Acat1 Acetyl-CoA acetyltransferase 1, isoform A, Drosophila melanogaster [Q9W3N9]

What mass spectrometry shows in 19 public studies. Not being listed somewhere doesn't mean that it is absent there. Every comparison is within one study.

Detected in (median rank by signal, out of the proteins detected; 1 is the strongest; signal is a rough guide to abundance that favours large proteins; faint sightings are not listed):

  head  #480 of 5300 (3 studies, 160 to 760)
  trachea  #200 of 700 (1 study)
  prepupa  #660 of 6900 (1 study)
  larva  #620 of 5100 (2 studies, 260 to 980)
  flight muscle  #610 of 2200 (1 study)
  whole body  #870 of 4300 (2 studies, 660 to 1100)
  midgut  #610 of 1400 (3 studies, 240 to 620)
  embryo  #680 of 1600 (1 study)
  S2R+ cells  #1300 of 4200 (1 study)
  female reproductive tract  #830 of 1700 (1 study)
  S2 cells  #780 of 1400 (1 study)
  male accessory gland  #830 of 1500 (1 study)
  S2 cells (Drosophila melanogaster with Cricket paralysis virus)  #790 of 1400 (1 study)
  testis  #1700 of 5700 (1 study)

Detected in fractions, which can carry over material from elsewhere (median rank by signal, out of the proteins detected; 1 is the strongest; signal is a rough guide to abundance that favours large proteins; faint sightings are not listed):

  brain, mitochondria  #460 of 2000 (1 study)
  L2-4 cells, soluble nuclear extract  #660 of 3800 (1 study)
  L2-4 cells, membranes  #920 of 3900 (1 study)
  L2-4 cells, chromatin  #1000 of 3400 (1 study)

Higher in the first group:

  P. entomophila infection (6 h) vs uninfected [dissected guts of adult male Drosophila melanogaster]: 1.8-fold (n=5)
  P. entomophila infection (16 h) vs uninfected [dissected guts of adult male Drosophila melanogaster]: 2.1-fold (n=5)
  P. entomophila infection (16 h) vs uninfected [dissected guts of adult female Drosophila melanogaster]: 3.4-fold (n=5)
  heterozygous atg2 mutation vs mtDNA mutator alone [whole third instar Drosophila melanogaster larvae]: 1.7-fold (n=4)
  heterozygous dilp1 mutation vs mtDNA mutator alone [whole third instar Drosophila melanogaster larvae]: 1.6-fold (n=4)

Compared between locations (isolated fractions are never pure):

  jump muscle vs flight muscle [Drosophila melanogaster]: 3.1-fold lower (n=2)